Bacteroides thetaiotaomicron BT_0695, ABC transporter, permease protein

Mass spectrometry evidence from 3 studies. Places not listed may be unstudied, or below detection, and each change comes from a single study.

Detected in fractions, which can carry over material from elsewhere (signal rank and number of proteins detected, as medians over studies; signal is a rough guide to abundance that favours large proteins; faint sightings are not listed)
- cultured cells, membranes — rank 370 of 3200 (1 study)

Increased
- egg-white protein vs glucose as sole carbon source — Bacteroides thetaiotaomicron VPI-5482 cultures in minimal medium — quantified only in Egg white (n=3)

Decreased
- BT1221 (G6PDH) deletion vs wild type — whole cells of Bacteroides thetaiotaomicron VPI-5482 — 4.1× (n=6)
- rokA (glucokinase) deletion vs wild type — whole cells of Bacteroides thetaiotaomicron VPI-5482 — 2.9× (n=5)
- rokA deletion in ppGpp0 background vs ppGpp0 alone — whole cells of Bacteroides thetaiotaomicron VPI-5482 — 2.4× (n=6)